# Protein inventory of female strobili (young seed cones) of Douglas fir (Pseudotsuga menziesii) (1 to 339 of 3056)

Conifers bear cones rather than flowers; at the spring collection date the female cones were still immature strobili. Their total protein was analysed by label-free shotgun proteomics and matched to predicted Douglas fir gene models, whose names are homology-based.

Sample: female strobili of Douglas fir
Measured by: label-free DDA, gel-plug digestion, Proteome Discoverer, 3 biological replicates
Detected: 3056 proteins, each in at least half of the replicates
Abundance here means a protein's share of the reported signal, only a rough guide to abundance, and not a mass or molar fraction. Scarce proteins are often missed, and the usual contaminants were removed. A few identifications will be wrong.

1. PSME_00004940-RA – stromal 70 kDa heat shock-related protein, chloroplastic-like; 2.7%
2. PSME_00012089-RA – phospholipase D alpha 1-like; 2.3%
3. PSME_00046026-RA – laccase-7-like; 1.7%
4. PSME_00018823-RA – ribulose-1,5-bisphosphate carboxylase/oxygenase large subunit (chloroplast); 1.6%
5. PSME_00015394-RA – glyceraldehyde-3-phosphate dehydrogenase GAPCP2, chloroplastic; 1.2%
6. PSME_00018769-RA – ribulose 1,5-bisphosphate carboxylase/oxygenase large subunit; 1.2%
7. PSME_00021228-RA – anthocyanidin reductase; 1%
8. PSME_00044050-RA – peptidyl-prolyl cis-trans isomerase; 0.89%
9. PSME_00055207-RA – heat shock cognate 70 kDa protein 2-like; 0.73%
10. PSME_00030801-RA – glycine-rich RNA-binding protein GRP1A-like; 0.68%
11. PSME_00046007-RA – alpha-1,4-glucan-protein synthase; 0.66%
12. PSME_00013040-RA – ATP synthase subunit beta, mitochondrial; 0.58%
13. PSME_00020262-RA – histone H3.2; 0.56%
14. PSME_00027607-RA – tubulin beta-1 chain; 0.5%
15. PSME_00051002-RA – 7-deoxyloganetin glucosyltransferase-like; 0.49%
16. PSME_00042167-RA – transketolase, chloroplastic; 0.48%
17. PSME_00024031-RA – UF642 l-GalL-responsive protein 1; 0.47%
18. PSME_00028718-RA – S-adenosylmethionine synthase 2; 0.46%
19. PSME_00003758-RA – ribulose 1,5-bisphosphate carboxylase/oxygenase large subunit (chloroplast); 0.45%
20. PSME_00044294-RA – 60S acidic ribosomal protein P0-like; 0.44%
21. PSME_00030002-RA – phospho-2-dehydro-3-deoxyheptonate aldolase 2, chloroplastic; 0.39%
22. PSME_00049840-RA – heat shock protein 90-2-like; 0.37%
23. PSME_00000339-RA – 60S ribosomal protein L11-1-like; 0.34%
24. PSME_00007666-RA – 40S ribosomal protein S20-2-like; 0.34%
25. PSME_00011955-RA – enolase 2; 0.33%
26. PSME_00053040-RA – 60S ribosomal L12-like protein; 0.33%
27. PSME_00032906-RA – 20 kDa chaperonin, chloroplastic; 0.32%
28. PSME_00052834-RA – malate dehydrogenase, chloroplastic-like isoform X1; 0.32%
29. PSME_00037764-RA – peptidyl-prolyl cis-trans isomerase; 0.31%
30. PSME_00039826-RA – probable fructose-bisphosphate aldolase 3, chloroplastic; 0.31%
31. PSME_00046128-RA – anthocyanidin reductase; 0.3%
32. PSME_00051003-RA – heat shock cognate 70 kDa protein 2; 0.29%
33. PSME_00037309-RA – 40S ribosomal protein S5; 0.29%
34. PSME_00004950-RA – Adenosine kinase 2; 0.29%
35. PSME_00011984-RA – 40S ribosomal protein S18 isoform X1; 0.28%
36. PSME_00014266-RA – protein disulfide-isomerase like 2-1; 0.27%
37. PSME_00054687-RA – guanine nucleotide-binding protein subunit beta-like protein; 0.27%
38. PSME_00000209-RA – ATP-citrate synthase beta chain protein 2; 0.26%
39. PSME_00013348-RA – O2 evolving complex 33kD family protein; 0.26%
40. PSME_00002038-RA – protein disulfide-isomerase; 0.25%
41. PSME_00033899-RA – protein FLX-like 3; 0.25%
42. PSME_00031011-RA – ribulose bisphosphate carboxylase small chain, chloroplastic-like; 0.24%
43. PSME_00039147-RA – ribulose bisphosphate carboxylase/oxygenase activase, chloroplastic isoform X1; 0.24%
44. PSME_00024504-RA – 60S ribosomal protein L22-2; 0.24%
45. PSME_00034056-RA – omega-hydroxypalmitate O-feruloyl transferase-like isoform X2; 0.24%
46. PSME_00005557-RA – cucumber peeling cupredoxin; 0.24%
47. PSME_00019501-RA – mitochondrial outer membrane protein porin of 36 kDa; 0.23%
48. PSME_00010622-RA – formin-like protein 20; 0.23%
49. PSME_00003232-RA – isoflavone reductase-like protein; 0.22%
50. PSME_00036395-RA – NADP-dependent glyceraldehyde-3-phosphate dehydrogenase-like; 0.22%
51. PSME_00009009-RA – adenosylhomocysteinase 1-like isoform X1; 0.22%
52. PSME_00017098-RA – nucleoside diphosphate kinase 1; 0.22%
53. PSME_00055106-RA; 0.22%
54. PSME_00030803-RA – nucleosome assembly protein 1; 0.21%
55. PSME_00023023-RA – 2,3-bisphosphoglycerate-independent phosphoglycerate mutase; 0.21%
56. PSME_00039689-RA – malate dehydrogenase; 0.21%
57. PSME_00000376-RA – probable histone H2B.1-like; 0.21%
58. PSME_00031420-RA – protein BONZAI 1-like; 0.21%
59. PSME_00005336-RA – dynamin-2A-like; 0.21%
60. PSME_00001971-RA – H(\+)-transporting atpase plant/fungi plasma membrane type, putative; 0.2%
61. PSME_00032055-RA – glyceraldehyde-3-phosphate dehydrogenase A, chloroplastic-like; 0.2%
62. PSME_00022272-RA – 3-ketoacyl-acyl carrier protein synthase I isoform 1; 0.2%
63. PSME_00009882-RA – glucose-6-phosphate 1-dehydrogenase, cytoplasmic isoform; 0.2%
64. PSME_00051304-RA – actin-7-like isoform X1; 0.2%
65. PSME_00015081-RA – actin-7-like; 0.2%
66. PSME_00013602-RA – probable chalcone--flavonone isomerase 3; 0.19%
67. PSME_00033660-RA – probable histone H2A.7; 0.19%
68. PSME_00048322-RA – histone deacetylase complex subunit SAP18; 0.19%
69. PSME_00031572-RA – MLP-like protein 423; 0.19%
70. PSME_00003425-RA – naringenin,2-oxoglutarate 3-dioxygenase-like; 0.19%
71. PSME_00018575-RA – KH domain-containing protein At4g18375; 0.19%
72. PSME_00004273-RA – 20 kDa chaperonin, chloroplastic-like; 0.19%
73. PSME_00007702-RA – 60S ribosomal protein L28-2-like; 0.19%
74. PSME_00050084-RA – 60S ribosomal protein L9; 0.18%
75. PSME_00055105-RA – major allergen Pru ar 1; 0.18%
76. PSME_00033547-RA – flavonoid 3',5'-methyltransferase-like; 0.17%
77. PSME_00042951-RA – eukaryotic translation initiation factor 5A-2-like; 0.17%
78. PSME_00015897-RA – 60S ribosomal protein L23; 0.17%
79. PSME_00016232-RA – endoglucanase 23-like; 0.17%
80. PSME_00005905-RA – serine carboxypeptidase-like protein; 0.16%
81. PSME_00016340-RA – alpha-mannosidase 2x; 0.16%
82. PSME_00030056-RA – luminal-binding protein 5; 0.16%
83. PSME_00010125-RA – phenylalanine ammonia-lyase-like; 0.16%
84. PSME_00007414-RA – heat shock 70 kDa protein, mitochondrial; 0.16%
85. PSME_00004511-RA – KH domain-containing protein At4g18375-like isoform X2; 0.16%
86. PSME_00000091-RA – dihydrolipoyl dehydrogenase, mitochondrial-like; 0.16%
87. PSME_00042641-RA – fructose-bisphosphate aldolase 1, chloroplastic-like; 0.16%
88. PSME_00020559-RA – 40S ribosomal protein S27-2; 0.16%
89. PSME_00044639-RA – 40S ribosomal protein SA; 0.16%
90. PSME_00049252-RA – porin family protein; 0.15%
91. PSME_00008453-RA – heat shock 70 kDa protein-like; 0.15%
92. PSME_00005636-RA – pyrophosphate--fructose 6-phosphate 1-phosphotransferase subunit beta; 0.15%
93. PSME_00013463-RA – 28 kDa ribonucleoprotein, chloroplastic-like; 0.15%
94. PSME_00040849-RA – ATP synthase F1 subunit 1 (mitochondrion); 0.15%
95. PSME_00013238-RA – phosphoglucomutase, cytoplasmic 2; 0.15%
96. PSME_00003538-RA – oxygen-evolving enhancer protein 2, chloroplastic; 0.15%
97. PSME_00025791-RA – triosephosphate isomerase, chloroplastic; 0.15%
98. PSME_00014570-RA – protein HOTHEAD-like isoform X2; 0.15%
99. PSME_00043108-RA – eukaryotic translation elongation factor, putative; 0.15%
100. PSME_00001070-RA – Alcohol dehydrogenase 1; 0.15%
101. PSME_00016911-RA – NADP-dependent isocitrate dehydrogenase; 0.15%
102. PSME_00037655-RA – GTP-binding nuclear protein Ran-A1; 0.15%
103. PSME_00000777-RA – 40S ribosomal protein S7-like; 0.15%
104. PSME_00004272-RA – 20 kDa chaperonin, chloroplastic; 0.15%
105. PSME_00050407-RA – ribulose bisphosphate carboxylase small chain, chloroplastic-like; 0.14%
106. PSME_00020498-RA – phospho-2-dehydro-3-deoxyheptonate aldolase 1, chloroplastic-like; 0.14%
107. PSME_00025463-RA – peptidyl-prolyl cis-trans isomerase CYP20-2, chloroplastic; 0.14%
108. PSME_00036951-RA – UBP1-associated protein 2A-like; 0.14%
109. PSME_00016408-RA – heat shock 70 kDa protein 15-like; 0.14%
110. PSME_00010184-RA – triosphosphate isomerase-like protein; 0.14%
111. PSME_00030732-RA – 60S ribosomal protein L5; 0.14%
112. PSME_00002484-RA – pyrophosphate-dependent phosphofructokinase alpha subunit family protein; 0.14%
113. PSME_00002216-RA – formin-like protein 5; 0.14%
114. PSME_00002671-RA – 60S ribosomal protein L23a-like; 0.14%
115. PSME_00013763-RA – chalcone synthase 1; 0.13%
116. PSME_00017817-RA – 40S ribosomal protein S14; 0.13%
117. PSME_00010183-RA – Triosephosphate isomerase isoform 1; 0.13%
118. PSME_00034734-RA – 40S ribosomal protein S17; 0.13%
119. PSME_00016801-RA – mitochondrial dicarboxylate/tricarboxylate transporter DTC; 0.13%
120. PSME_00015941-RA – glutathione S-transferase DHAR2-like; 0.13%
121. PSME_00044223-RA – cinnamoyl-CoA reductase 1; 0.13%
122. PSME_00044770-RA – 40S ribosomal protein S11 isoform X2; 0.13%
123. PSME_00021389-RA – mitochondrial phosphate carrier protein 3, mitochondrial; 0.12%
124. PSME_00036946-RA – KH domain-containing protein At4g18375-like; 0.12%
125. PSME_00000058-RA – chaperonin 60 subunit beta 2, chloroplastic isoform X2; 0.12%
126. PSME_00038947-RA – chalcone--flavonone isomerase isoform X1; 0.12%
127. PSME_00036632-RA – eukaryotic translation initiation factor isoform 4G-1-like; 0.12%
128. PSME_00047489-RA – elongation factor 1-alpha isoform 1; 0.12%
129. PSME_00028204-RA – 3-demethylubiquinone-9 3-methyltransferase domain protein; 0.12%
130. PSME_00014591-RA – chlorophyll a-b binding protein CP26, chloroplastic; 0.12%
131. PSME_00019895-RA – malate dehydrogenase, mitochondrial-like; 0.12%
132. PSME_00055516-RA – Flavonoid 3'-hydroxylase isoform 2; 0.12%
133. PSME_00010903-RA – luminal-binding protein; 0.12%
134. PSME_00001751-RA – UBP1-associated protein 2C-like; 0.12%
135. PSME_00031581-RA – target of Myb protein 1; 0.12%
136. PSME_00001055-RA – 70 kDa peptidyl-prolyl isomerase-like isoform X1; 0.12%
137. PSME_00005810-RA – elongation factor 1-delta-like; 0.12%
138. PSME_00049067-RA – 2-methylene-furan-3-one reductase-like; 0.12%
139. PSME_00003753-RA – 60S ribosomal protein L37a-like isoform X1; 0.12%
140. PSME_00043581-RA – GDSL esterase/lipase At4g28780-like; 0.12%
141. PSME_00003660-RA – tubulin beta chain; 0.11%
142. PSME_00022344-RA – phenylalanine ammonia-lyase-like; 0.11%
143. PSME_00039876-RA – early nodulin-like protein 2; 0.11%
144. PSME_00025168-RA – upstream activation factor subunit UAF30-like; 0.11%
145. PSME_00034436-RA – inositol-3-phosphate synthase isoform X1; 0.11%
146. PSME_00015103-RA – photosystem I reaction center subunit II, chloroplastic-like; 0.11%
147. PSME_00009870-RA – aspartate aminotransferase, chloroplastic; 0.11%
148. PSME_00050271-RA – pyruvate kinase, cytosolic isozyme; 0.11%
149. PSME_00040346-RA – probable histone H2A.5; 0.11%
150. PSME_00000801-RA – cyclophilin, putative; 0.11%
151. PSME_00009972-RA – glyceraldehyde-3-phosphate dehydrogenase, cytosolic; 0.11%
152. PSME_00033245-RA – dihydroflavonol-4-reductase; 0.11%
153. PSME_00032107-RA – probable ADP-ribosylation factor GTPase-activating protein AGD5 isoform X1; 0.11%
154. PSME_00017936-RA – dihydrolipoyllysine-residue acetyltransferase component 2 of pyruvate dehydrogenase complex, mitochondrial-like isoform X2; 0.11%
155. PSME_00042401-RA – phosphoglycerate kinase, chloroplastic; 0.11%
156. PSME_00015054-RA – ATP-dependent zinc metalloprotease FTSH, chloroplastic; 0.11%
157. PSME_00011577-RA – GDSL esterase/lipase At2g04570-like; 0.11%
158. PSME_00000629-RA – chorismate synthase, chloroplastic isoform X2; 0.11%
159. PSME_00041328-RA – poly(rC)-binding-like protein; 0.11%
160. PSME_00018263-RA – importin subunit alpha-1; 0.1%
161. PSME_00040767-RA – 60S ribosomal protein L7-2; 0.1%
162. PSME_00038015-RA – ankyrin repeat domain-containing protein 2; 0.1%
163. PSME_00026039-RA – ATP-citrate synthase alpha chain protein 2; 0.1%
164. PSME_00056717-RA – fasciclin-like arabinogalactan protein 8; 0.1%
165. PSME_00000452-RA – alcohol dehydrogenase class-3; 0.1%
166. PSME_00003121-RA – granule-bound starch synthase 1, chloroplastic/amyloplastic-like isoform X3; 0.1%
167. PSME_00019185-RA – ferredoxin--NADP reductase, leaf isozyme, chloroplastic; 0.1%
168. PSME_00011671-RA – exportin-7 isoform X1; 0.098%
169. PSME_00000258-RA – 60S ribosomal protein L14-1; 0.097%
170. PSME_00000380-RA – histone H2B-like; 0.096%
171. PSME_00000532-RA – ketol-acid reductoisomerase, chloroplastic; 0.096%
172. PSME_00008602-RA – elongation factor TuB, chloroplastic; 0.096%
173. PSME_00037808-RA – mitochondrial outer membrane protein porin of 34 kDa; 0.096%
174. PSME_00027719-RA – uv excision repair protein rad23, putative; 0.096%
175. PSME_00000125-RA – monocopper oxidase-like protein SKU5; 0.095%
176. PSME_00033862-RA – cell division cycle protein 48 homolog; 0.095%
177. PSME_00007624-RA – N-terminal nucleophile aminohydrolases (Ntn hydrolases) superfamily protein isoform 1; 0.094%
178. PSME_00026767-RA – glutamine synthetase cytosolic isozyme 1; 0.094%
179. PSME_00032248-RA – probable mannitol dehydrogenase; 0.093%
180. PSME_00056454-RA – chlorophyll a-b binding protein of LHCII type 1-like; 0.093%
181. PSME_00029619-RA – poly(rC)-binding protein 1-like; 0.092%
182. PSME_00030425-RA – Protein disulfide-isomerase; 0.092%
183. PSME_00005438-RA – 60S ribosomal protein L17-2; 0.092%
184. PSME_00006291-RA – adenylate kinase 4; 0.092%
185. PSME_00002998-RA – protein DA1-related 1; 0.092%
186. PSME_00005683-RA – calreticulin-like; 0.091%
187. PSME_00001068-RA – fumarylacetoacetase-like; 0.091%
188. PSME_00016824-RA – putative heterogeneous nuclear ribonucleoprotein A1-like 3; 0.091%
189. PSME_00029240-RA – acid phosphatase 1-like; 0.09%
190. PSME_00031234-RA – bifunctional 3-dehydroquinate dehydratase/shikimate dehydrogenase, chloroplastic-like; 0.09%
191. PSME_00003827-RA – 3-ketoacyl-CoA thiolase 2, peroxisomal; 0.09%
192. PSME_00037003-RA – leucoanthocyanidin dioxygenase; 0.09%
193. PSME_00021883-RA – probable aldo-keto reductase 4; 0.09%
194. PSME_00029563-RA – ATP synthase CF1 alpha chain (chloroplast); 0.088%
195. PSME_00025127-RA – spermidine synthase 1; 0.087%
196. PSME_00028107-RA – UDP-glucose 6-dehydrogenase 4; 0.086%
197. PSME_00049163-RA – glycine-rich RNA-binding protein blt801-like; 0.086%
198. PSME_00013486-RA – ATP synthase subunit gamma, mitochondrial; 0.086%
199. PSME_00031570-RA – MLP-like protein 423; 0.085%
200. PSME_00037696-RA – Dihydrolipoamide acetyltransferase component of pyruvate dehydrogenase isoform 3; 0.085%
201. PSME_00023043-RA – monodehydroascorbate reductase; 0.085%
202. PSME_00051599-RA – not_annotated; 0.085%
203. PSME_00016643-RA – 8-hydroxygeraniol dehydrogenase-like; 0.085%
204. PSME_00017732-RA – coatomer subunit gamma-2; 0.085%
205. PSME_00032739-RA – KH domain-containing protein At4g18375-like; 0.084%
206. PSME_00056689-RA – eukaryotic translation initiation factor 3 subunit G; 0.084%
207. PSME_00010569-RA – proteasome subunit alpha type-3-like; 0.084%
208. PSME_00000400-RA – 60S ribosomal protein L21-1; 0.084%
209. PSME_00032468-RA – ubiquitin conjugating enzyme 8, E2; 0.083%
210. PSME_00000846-RA – D-3-phosphoglycerate dehydrogenase 1, chloroplastic; 0.083%
211. PSME_00033711-RA – triosephosphate isomerase, chloroplastic; 0.083%
212. PSME_00020927-RA – glycine-rich RNA-binding protein RZ1A-like; 0.082%
213. PSME_00050958-RA – acetylornithine aminotransferase, mitochondrial-like; 0.082%
214. PSME_00018627-RA – lactoylglutathione lyase isoform X1; 0.081%
215. PSME_00002687-RA – L-ascorbate oxidase homolog; 0.081%
216. PSME_00039051-RA – dirigent protein 11-like; 0.081%
217. PSME_00008973-RA; 0.081%
218. PSME_00005939-RA – calnexin homolog; 0.081%
219. PSME_00017816-RA – 60S ribosomal protein L10a-1-like; 0.08%
220. PSME_00039064-RA – proteasome subunit beta type-7-A; 0.08%
221. PSME_00006284-RA – E3 ubiquitin-protein ligase UPL1-like; 0.08%
222. PSME_00011516-RA – Strictosidine synthase-like 3; 0.079%
223. PSME_00025967-RA – calreticulin-like; 0.079%
224. PSME_00013127-RA – DEAD-box ATP-dependent RNA helicase 31-like; 0.079%
225. PSME_00033636-RA – 60S ribosomal protein L18a; 0.078%
226. PSME_00019022-RA – cysteine synthase; 0.078%
227. PSME_00048212-RA; 0.078%
228. PSME_00013995-RA – Methylenetetrahydrofolate reductase family protein; 0.078%
229. PSME_00055816-RA; 0.077%
230. PSME_00009560-RA – probable fructokinase-6, chloroplastic; 0.077%
231. PSME_00010844-RA – mitochondrial-processing peptidase subunit alpha-like; 0.077%
232. PSME_00044973-RA – 60S ribosomal protein L6; 0.076%
233. PSME_00010533-RA – 60S ribosomal protein L18-2-like; 0.076%
234. PSME_00003087-RA; 0.076%
235. PSME_00002733-RA – linoleate 9S-lipoxygenase 6-like; 0.076%
236. PSME_00030813-RA – nuclear pore complex protein NUP50A; 0.075%
237. PSME_00032099-RA – catalase isozyme 1-like; 0.075%
238. PSME_00012536-RA – glutamate-1-semialdehyde 2,1-aminomutase, chloroplastic; 0.075%
239. PSME_00018249-RA – glycine dehydrogenase (decarboxylating), mitochondrial; 0.074%
240. PSME_00039005-RA – oxygen-evolving enhancer protein 3-2, chloroplastic-like; 0.074%
241. PSME_00043453-RA – nuclear transport factor 2; 0.074%
242. PSME_00034333-RA – leucine aminopeptidase 1-like; 0.073%
243. PSME_00009045-RA – hypersensitive-induced response protein 1; 0.073%
244. PSME_00029904-RA – bifunctional aspartate aminotransferase and glutamate/aspartate-prephenate aminotransferase-like; 0.073%
245. PSME_00016621-RA – 60S ribosomal protein L17-2-like isoform X1; 0.073%
246. PSME_00008213-RA – histone H2A.1; 0.073%
247. PSME_00033805-RA – cyanidin-3-O-glucoside 2-O-glucuronosyltransferase; 0.073%
248. PSME_00001340-RA – succinate dehydrogenase; 0.073%
249. PSME_00010812-RA – endoplasmin homolog; 0.072%
250. PSME_00011278-RA – sedoheptulose-1,7-bisphosphatase, chloroplastic; 0.072%
251. PSME_00011759-RA – histone H3.3-like; 0.072%
252. PSME_00023768-RA; 0.072%
253. PSME_00020743-RA – 3-phosphoshikimate 1-carboxyvinyltransferase 2; 0.072%
254. PSME_00016110-RA – ruBisCO large subunit-binding protein subunit alpha; 0.072%
255. PSME_00007486-RA – eukaryotic translation initiation factor 3 subunit I; 0.071%
256. PSME_00018770-RA – ATP synthase CF1 beta chain (chloroplast); 0.071%
257. PSME_00005166-RA – laccase-12; 0.071%
258. PSME_00006535-RA; 0.071%
259. PSME_00057090-RA – fasciclin-like arabinogalactan protein 8; 0.071%
260. PSME_00002345-RA – aspartate aminotransferase, mitochondrial; 0.071%
261. PSME_00024428-RA – E3 ubiquitin-protein ligase UPL2; 0.071%
262. PSME_00001652-RA – NADH dehydrogenase; 0.07%
263. PSME_00033349-RA – ribosomal protein L7Ae/L30e/S12e/Gadd45 family protein; 0.07%
264. PSME_00033145-RA – 40S ribosomal protein S15 isoform X2; 0.07%
265. PSME_00047208-RA – glycine-rich RNA-binding protein 3, mitochondrial; 0.07%
266. PSME_00016821-RA – 40S ribosomal protein S28; 0.07%
267. PSME_00000063-RA – Late embryogenesis abundant protein Lea14-A, putative; 0.069%
268. PSME_00006761-RA – short-chain dehydrogenase reductase 2a-like isoform 1; 0.069%
269. PSME_00005145-RA – ultraviolet-B receptor UVR8; 0.069%
270. PSME_00018592-RA – FRIGIDA-like protein 3; 0.069%
271. PSME_00005372-RA – 40S ribosomal protein S3a-like; 0.069%
272. PSME_00003829-RA; 0.069%
273. PSME_00018352-RA – tubulin beta chain; 0.069%
274. PSME_00037795-RA – membrane steroid-binding protein 2-like; 0.069%
275. PSME_00021336-RA – CF1 beta subunit of ATP synthase (chloroplast); 0.068%
276. PSME_00027090-RA – dihydrolipoyllysine-residue succinyltransferase component of 2-oxoglutarate dehydrogenase complex 2, mitochondrial; 0.068%
277. PSME_00004177-RA – V-type proton ATPase catalytic subunit A; 0.067%
278. PSME_00018930-RA – mitochondrial Rho GTPase 1-like isoform X1; 0.067%
279. PSME_00025101-RA – S-adenosylmethionine synthase 1; 0.067%
280. PSME_00024224-RA – 2-methylene-furan-3-one reductase-like; 0.067%
281. PSME_00002336-RA – L-ascorbate peroxidase 2; 0.067%
282. PSME_00031639-RA – zinc finger CCCH domain-containing protein 14-like; 0.066%
283. PSME_00036597-RA – ATP-dependent Clp protease ATP-binding subunit clpA homolog CD4B, chloroplastic; 0.066%
284. PSME_00003492-RA – polyadenylate-binding protein 2; 0.066%
285. PSME_00036731-RA – purple acid phosphatase 4-like; 0.066%
286. PSME_00007725-RA – cell division cycle protein 48 homolog; 0.066%
287. PSME_00005544-RA – TCP-1/cpn60 chaperonin family protein; 0.065%
288. PSME_00008851-RA – endoglucanase 6; 0.065%
289. PSME_00054428-RA – proteasome subunit alpha type-1-B; 0.065%
290. PSME_00001765-RA – guanosine nucleotide diphosphate dissociation inhibitor 2; 0.065%
291. PSME_00045055-RA – putative 4-hydroxy-4-methyl-2-oxoglutarate aldolase 3; 0.065%
292. PSME_00036457-RA – diaminopimelate decarboxylase 2, chloroplastic-like; 0.064%
293. PSME_00036125-RA – elongation factor 1-delta-like; 0.064%
294. PSME_00040085-RA – NADP-dependent D-sorbitol-6-phosphate dehydrogenase; 0.064%
295. PSME_00015628-RA – 60S ribosomal protein L27-3; 0.064%
296. PSME_00003471-RA – 26S proteasome non-ATPase regulatory subunit 1 homolog A; 0.064%
297. PSME_00028723-RA – polyadenylate-binding protein 5; 0.064%
298. PSME_00016809-RA – pyruvate dehydrogenase E1 component subunit alpha, mitochondrial; 0.063%
299. PSME_00001582-RA – succinyl-CoA ligase; 0.063%
300. PSME_00032340-RA – WEB family protein At5g55860; 0.063%
301. PSME_00031044-RA – dnaJ protein homolog 2-like; 0.063%
302. PSME_00008789-RA – pyruvate kinase, cytosolic isozyme; 0.063%
303. PSME_00023714-RA – knob-associated histidine-rich protein-like; 0.063%
304. PSME_00037360-RA – 60S ribosomal protein L10a-1-like; 0.063%
305. PSME_00005860-RA – eukaryotic peptide chain release factor GTP-binding subunit, putative; 0.062%
306. PSME_00002058-RA – UTP--glucose-1-phosphate uridylyltransferase-like; 0.062%
307. PSME_00000589-RA – nuclear-pore anchor isoform X2; 0.062%
308. PSME_00000788-RA; 0.062%
309. PSME_00037997-RA – Multiprotein bridging factor 1B; 0.062%
310. PSME_00012821-RA – Uncharacterized protein isoform 3; 0.061%
311. PSME_00032958-RA – nucleosome assembly protein 1; 0.061%
312. PSME_00054524-RA – chlorophyll a-b binding protein 151, chloroplastic; 0.061%
313. PSME_00008887-RA – probable mitochondrial-processing peptidase subunit beta; 0.061%
314. PSME_00021242-RA – pyruvate dehydrogenase E1 component subunit beta; 0.061%
315. PSME_00004179-RA – coiled-coil domain-containing protein 18-like; 0.061%
316. PSME_00028700-RA – dihydrofolate reductase-like; 0.061%
317. PSME_00015642-RA – staphylococcal nuclease domain-containing protein 1; 0.06%
318. PSME_00008089-RA – ribulose bisphosphate carboxylase small chain clone 512-like; 0.06%
319. PSME_00023723-RA – 1-deoxy-D-xylulose 5-phosphate reductoisomerase, chloroplastic; 0.06%
320. PSME_00056457-RA; 0.06%
321. PSME_00013947-RA – hsp70-Hsp90 organizing protein 3; 0.06%
322. PSME_00001771-RA – eukaryotic translation initiation factor 5A-3; 0.06%
323. PSME_00031028-RA – UDP-glucuronic acid decarboxylase 2-like; 0.06%
324. PSME_00055102-RA – probable S-adenosylmethionine-dependent methyltransferase At5g38100; 0.06%
325. PSME_00000183-RA – eukaryotic translation initiation factor 2 subunit 3-like; 0.059%
326. PSME_00013135-RA – U1 small nuclear ribonucleoprotein A-like; 0.059%
327. PSME_00004400-RA – expansin-like A1; 0.059%
328. PSME_00023357-RA – 2-hydroxyacyl-CoA lyase; 0.059%
329. PSME_00005178-RA – beta-glucosidase 44-like; 0.059%
330. PSME_00018464-RA – malate dehydrogenase; 0.059%
331. PSME_00002055-RA – pyruvate dehydrogenase E1 component subunit beta-2, mitochondrial; 0.058%
332. PSME_00001579-RA; 0.058%
333. PSME_00046573-RA – probable pectinesterase 53; 0.058%
334. PSME_00014005-RA – RNA-binding family protein; 0.058%
335. PSME_00034797-RA – glycine cleavage system H protein, mitochondrial-like; 0.057%
336. PSME_00046202-RA – histone H2A variant; 0.057%
337. PSME_00003195-RA – photosystem II 44 kDa protein (chloroplast); 0.057%
338. PSME_00007776-RA – protein disulfide isomerase-like protein; 0.057%
339. PSME_00013765-RA – aldehyde dehydrogenase family 2 member B4, mitochondrial-like; 0.057%

Chloroplast proteins are well represented, including RuBisCO large and small subunits, RuBisCO activase and stromal HSP70, reflecting green bract and scale tissue. Anthocyanidin reductase, part of condensed tannin synthesis, and a laccase-like protein also rank high; the top entry is an endonuclease 4-like protein named only by homology.